Guanine nucleotide-binding protein G(I)/G(S)/G(O) subunit gamma-4 (GNG4), Homo sapiens

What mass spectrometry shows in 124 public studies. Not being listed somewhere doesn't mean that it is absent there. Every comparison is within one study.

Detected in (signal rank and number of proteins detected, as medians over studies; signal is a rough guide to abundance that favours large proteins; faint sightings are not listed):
  olfactory bulb  no. 470 of 3300 (1 study)
  NBL-S cells  no. 650 of 3900 (1 study)
  medulloblastoma  no. 970 of 7200 (1 study)
  IMR-32 cells  no. 710 of 3200 (1 study)
  temporal lobe  no. 930 of 3800 (1 study)
  frontal lobe  no. 840 of 3000 (1 study)
  medulla oblongata  no. 860 of 2900 (1 study)
  paraganglioma  no. 1100 of 3500 (1 study)
  neural progenitor cells  no. 1400 of 5700 (1 study)
  cerebellum  no. 1100 of 3500 (4 studies, 550 to 1700)
  ovary  no. 900 of 2300 (1 study)
  Merkel cell carcinoma xenograft tumor (Homo sapiens with Mus musculus)  no. 2000 of 11000 (1 study)
  parietal cortex  no. 1300 of 3700 (1 study)
  pancreatic islets  no. 1600 of 5200 (2 studies, 1600 to 1700)
  PeTa cells  no. 1400 of 3700 (1 study)
  semen  no. 980 of 1800 (1 study)
  occipital cortex  no. 1400 of 3800 (1 study)
  adrenal medulla  no. 1200 of 2400 (1 study)
  PSN1 cells  no. 2300 of 8900 (1 study)
  iPSC-derived midbrain dopaminergic neurons  no. 2100 of 6800 (2 studies, 1600 to 2500)
  SK-N-BE(2)-C cells  no. 1700 of 4700 (1 study)
  MKL-1 cells (Homo sapiens with Merkel cell polyomavirus)  no. 1600 of 3900 (1 study)
  double-positive cells  no. 2000 of 5800 (1 study)
  substantia nigra  no. 1800 of 4800 (3 studies, 680 to 2300)
  iPSC-derived dopaminergic neurons  no. 2500 of 8800 (1 study)
  telencephalic organoids  no. 2100 of 5900 (1 study)
  neurons  no. 2100 of 5800 (1 study)
  brain  no. 2000 of 4900 (4 studies, 730 to 3200)
  WaGa cells (Homo sapiens with Merkel cell polyomavirus)  no. 1800 of 4200 (1 study)
  induced neurons  no. 2400 of 6900 (4 studies, 1300 to 3300)
  premotor cortex  no. 1800 of 3700 (1 study)
  SK-N-BE(2) cells  no. 2600 of 7600 (1 study)
  NCI-H660 cells  no. 2900 of 9500 (1 study)
  cerebral cortex  no. 2300 of 5500 (2 studies, 1800 to 2800)
  SF188 cells  no. 1700 of 2800 (1 study)
  prostate  no. 1700 of 2500 (1 study)
  HepG2 cells  no. 3000 of 7700 (9 studies, middle half 2200 to 4300)
  NB1 cells  no. 3300 of 8300 (2 studies, 2100 to 4400)
  craniopharyngioma  no. 2200 of 3600 (1 study)
  cerebral organoids  no. 2700 of 5400 (3 studies, 2500 to 3000)
  iPSC-derived cardiomyocyte differentiation culture  no. 2400 of 4400 (1 study)
  Purkinje cells  no. 2200 of 3400 (1 study)
  pheochromocytoma cells  no. 2300 of 3600 (1 study)
  frontal cortex  no. 2400 of 3900 (4 studies, 1000 to 2900)
  iPSC-derived neurons  no. 3400 of 7500 (4 studies, 1600 to 5200)
  AsPC-1 cells  no. 3200 of 6700 (1 study)
  SH-SY5Y cells  no. 3400 of 7100 (9 studies, middle half 2100 to 3900)
  2-cell embryo  no. 3100 of 6100 (1 study)
  MCF10A cells  no. 3200 of 6300 (1 study)
  SW480 cells  no. 3500 of 7200 (2 studies, 3200 to 3700)
  NLF cells  no. 2400 of 3600 (1 study)
  iPSC-derived cardiomyocytes  no. 4400 of 11000 (1 study)
  pluripotent stem cell-derived neurons  no. 2600 of 4100 (1 study)
  prefrontal cortex  no. 3900 of 8500 (1 study)
  neural stem cells  no. 4000 of 8400 (2 studies, 2600 to 5400)
  hippocampal graft (Homo sapiens with Mus musculus)  no. 3800 of 7600 (1 study)
  high-grade glioma  no. 3000 of 4600 (1 study)
  hippocampus  no. 3100 of 4800 (1 study)
  differentiated neural progenitor cells  no. 3500 of 5900 (1 study)
  temporal cortex  no. 3400 of 5300 (1 study)
  NT2-D1 cells  no. 3300 of 4800 (1 study)
  SW620 cells  no. 3500 of 5300 (2 studies, 2400 to 4600)
  HEK293 cells  no. 4500 of 8600 (6 studies, 3400 to 7000)
  iPSC-derived neural cells  no. 4400 of 8300 (1 study)
  HMy2.C1R cells  no. 4300 of 7700 (1 study)
  iPSC-derived neuronal cells  no. 4400 of 7600 (1 study)
  Jurkat cells  no. 4600 of 8000 (2 studies, 4400 to 4900)
  pancreatic neuroendocrine neoplasm  no. 4500 of 7000 (1 study)
  colorectal cancer organoids  no. 4400 of 6400 (1 study)
  white matter  no. 4600 of 6900 (1 study)
  KCNR cells  no. 6000 of 8700 (1 study)
  Huh7 cells  no. 7100 of 11000 (1 study)

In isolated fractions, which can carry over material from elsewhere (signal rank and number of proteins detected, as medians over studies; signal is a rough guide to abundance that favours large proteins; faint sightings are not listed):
  NBL-S cells, plasma membrane  no. 10 of 4800 (1 study)
  NB-EBC1 cells, plasma membrane  no. 12 of 5000 (1 study)
  SH-SY5Y cells, plasma membrane  no. 15 of 4600 (1 study)
  neuroblastoma xenograft, plasma membrane  no. 23 of 4300 (1 study)
  SK-N-BE(2)-C cells, plasma membrane  no. 30 of 4900 (1 study)
  NGP cells, plasma membrane  no. 36 of 5500 (1 study)
  Kelly cells, plasma membrane  no. 30 of 3400 (1 study)
  IMR-5 cells, plasma membrane  no. 66 of 4500 (1 study)
  NLF cells, plasma membrane  no. 110 of 4300 (1 study)
  brain, extracellular matrix  no. 310 of 1200 (1 study)
  amniotic fluid, extracellular vesicles  no. 760 of 4100 (2 studies, 520 to 1000)

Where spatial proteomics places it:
  plasma membrane  Flp-In 293 cells, NCI-H322 cells, HEK293 cells, iNeurons

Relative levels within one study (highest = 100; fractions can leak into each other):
  autonomic ganglia cancer cell lines 100, esophagus cancer cell lines 95, pancreas cancer cell lines 86, pleura cancer cell lines 79, down to stomach cancer cell lines 19
  MDA-MB-157 cells 100, SUM149PT cells 61, HCC1143 cells 44, BT-20 cells 42, down to CAL-51 cells 34
  SK-N-AS cells 100, CAL-33 cells 47, HEK293T cells 28, Jurkat cells 25
  AsPC-1 cells 100, SW1990 cells 8
  NBL-S cells 100, SH-SY5Y cells 67, NLF cells 33

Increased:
  human neural stem cells differentiated in culture for 14 days vs human neural stem cells in culture | 14 days of differentiation (PBS) vs undifferentiated | 2-fold (n=3)
  patient-derived GNS166 glioma stem cells cultured as adherent neural stem cell cultures | 5 µM FRB44 vs untreated | 3.1-fold (n=4)
  patient-derived GNS166 glioma stem cells cultured as adherent neural stem cell cultures | 5 µM FRB56 vs untreated | 2.5-fold (n=4)
  human GSC456 glioblastoma stem cells | YRDC knockdown vs control knockdown, both in high threonine medium | 1.4-fold (n=4)
  human HEK293T cells | cysteine-free medium vs complete medium (24 h) | 2-fold (n=4)
  human HT-1080 fibrosarcoma cells | elesclomol with CuCl2 vs vehicle (DMSO) | 1.9-fold (n=3)
  human IMR-32 neuroblastoma cells stably transduced with shRNA lentivirus | PHLDA1 silencing vs control shRNA | 1.7-fold (n=5)
  human hiPSC-derived Ngn2-induced neurons vs human hiPSCs | Ngn2-induced neurons (18 days) vs hiPSCs | 7.1-fold (n=2)
  human iPSC-derived NGN2-induced glial-free excitatory neurons (igNeurons) differentiated from iPSCs | 9 days of differentiation vs undifferentiated iPSCs | 8-fold (n=3)
  human iPSC-derived NGN2-induced glial-free excitatory neurons (igNeurons) differentiated from iPSCs | day 40 neurons vs undifferentiated iPSCs | 10-fold (n=3)
  human iPSC-derived cells carrying doxycycline-inducible NGN2, cultured feeder-free | day 7 of neuronal induction vs undifferentiated iPSCs | 6-fold (n=3)
  human iPSC-derived cells carrying doxycycline-inducible NGN2, cultured feeder-free | day 14 of neuronal induction vs undifferentiated iPSCs | 4.7-fold (n=3)
  human induced pluripotent stem cells 201B7 vs human dermal fibroblasts HDF1388 in culture | iPSC 201B7 vs parental dermal fibroblasts | 7.3-fold (n=3)
  human KOLF2.1J iPSCs differentiated into neurons in culture | day 7 of neuronal differentiation vs undifferentiated iPSCs | 3.7-fold (n=5)
  human KOLF2.1J iPSCs differentiated into neurons in culture | day 10 of neuronal differentiation vs undifferentiated iPSCs | 3.2-fold (n=5)
  human KOLF2.1J iPSCs differentiated into neurons in culture | day 14 of neuronal differentiation vs undifferentiated iPSCs | 2.5-fold (n=5)
  human KOLF2.1J iPSCs differentiated into neurons in culture | day 21 of neuronal differentiation vs undifferentiated iPSCs | 2.4-fold (n=5)
  human KOLF2.1J iPSCs differentiated into neurons in culture | day 28 of neuronal differentiation vs undifferentiated iPSCs | 2.1-fold (n=5)
  chronically BRAF-inhibitor adapted human K029A melanoma cells | pitavastatin (24 h) vs DMSO, in LacZ-expressing cells | 1.8-fold (n=3)
  human LUHMES cells differentiated towards neurons in culture | day 15 of differentiation vs day 0, wild type | 3.3-fold (n=3)
  human ReNcell neural stem cells differentiated into neurons | day 8 vs day 0 of neuronal induction, 2D culture | 1.6-fold (n=2)
  human ReNcell neural stem cells differentiated into neurons | day 18 vs day 0 of neuronal induction, 2D culture | 1.7-fold (n=2)
  human SW620 colorectal adenocarcinoma cells vs human SW480 colorectal adenocarcinoma cells | SW620 vs SW480 cells | 1.8-fold (n=3)
  intact dorsal forebrain-enriched telencephalic organoids grown from human H9 embryonic stem cells | day 60 vs day 40 | 1.5-fold (n=3)
  human U2OS cells | EL133 vs DMSO | 2.5-fold (n=4)
  human U2OS cells | Bardoxolone vs DMSO | 1.8-fold (n=4)

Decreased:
  human Flp-In T-REx HEK293 cells inducibly expressing V5-FLAG-tagged GCase or empty vector | E326K GCase overexpression vs empty vector | 1.5-fold (n=2)
  human HEK293 cells | MFN2-FLAG re-expression vs MFN2 knockout | 1.5-fold (n=5)
  human HEK293T cells | chronic heat stress 39 °C for 4 days vs 37 °C, wild type | 1.7-fold (n=3)
  human HEK293T cells | chronic heat stress 39 °C for 1 day vs 37 °C, Hsp90α knockout | 1.6-fold (n=3)
  human HEK293T cells | chronic heat stress 39 °C for 4 days vs 37 °C, Hsp90α knockout | 2.4-fold (n=3)
  human HEK293T cells | chronic heat stress 39 °C for 4 days vs 37 °C, Hsp90β knockout | 2-fold (n=3)
  human Ff-I01 iPSCs differentiated into hepatocyte-like cells in 2D culture | day 4 of differentiation vs day 0 iPSCs | 2.9-fold (n=2)
  human Ff-I01 iPSCs differentiated into hepatocyte-like cells in 2D culture | day 7 of differentiation vs day 0 iPSCs | 7.1-fold (n=3)
  human Ff-I01 iPSCs differentiated into hepatocyte-like cells in 2D culture | day 9 of differentiation vs day 0 iPSCs | 12-fold (n=3)
  human Ff-I01 iPSCs differentiated into hepatocyte-like cells in 2D culture | day 11 of differentiation vs day 0 iPSCs | 16-fold (n=3); this study has 2 more such comparisons
  human pancreatic ductal adenocarcinoma cells | sotorasib (5 days) vs DMSO | 2.2-fold (n=3)
  human PSN1 pancreatic cancer cells | JNJ-64619178 plus indisulam (96 h) vs DMSO | 1.6-fold (n=8)
  human SH-SY5Y neuroblastoma cells | retinoic acid in 10% FBS for 6 days vs undifferentiated | 1.6-fold (n=3)
  human SH-SY5Y neuroblastoma cells | retinoic acid in 3% FBS for 6 days vs undifferentiated | 2.8-fold (n=3)
  human SH-SY5Y neuroblastoma cells | retinoic acid then retinoic acid plus TPA in 3% FBS for 6 days vs undifferentiated | 1.5-fold (n=3)
  human SK-N-BE2 neuroblastoma cells | VZV infection (22 h) vs uninfected | 1.6-fold (n=4)
  human WaGa Merkel cell carcinoma cells | TA shRNA knockdown vs no knockdown, both with doxycycline for 9 days | 2.5-fold (n=3)
  human WERI-RB1 retinoblastoma cells | etoposide-resistant WERI-ETOR vs parental WERI-RB1 | 2.8-fold (n=5)

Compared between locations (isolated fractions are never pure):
  Homo sapiens | HepG2 cells vs PH5CH hepatocytes | quantified only in HepG2 (n=3)
  Homo sapiens | hiPS cells vs HEK293 cells, both carrying inducible KRAB-dCas9 | 6.5-fold higher (n=3)
  human neural stem cells | nucleus vs cytosol | 3.2-fold higher (n=4)
  Homo sapiens | hSYN1::dTomato+ neurons vs SOX2::EGFP+ progenitors at day 40 | 1.6-fold lower (n=3)
  Homo sapiens | islets vs exocrine tissue, non-pregnant | 13-fold higher (n=6)
  human SW620 colorectal cancer cells | small extracellular vesicles vs cell lysate | quantified only in SW620 sEV (n=3)
  human SW620 colorectal cancer cells | large extracellular vesicles vs cell lysate | quantified only in SW620 lEV (n=3)